CHERP – Calcium homeostasis endoplasmic reticulum protein, Chlorocebus sabaeus [A0A0D9R093]

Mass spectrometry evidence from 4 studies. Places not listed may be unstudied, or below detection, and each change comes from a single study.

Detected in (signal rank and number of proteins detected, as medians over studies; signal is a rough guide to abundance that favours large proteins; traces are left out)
- COS-7 cells  rank 2200 of 7900 (1 study)
- Vero E6 cells (Chlorocebus sabaeus with Severe acute respiratory syndrome coronavirus 2)  rank 1800 of 4400 (3 studies, 930 to 4100)
- Vero E6 cells  rank 4300 of 6100 (1 study)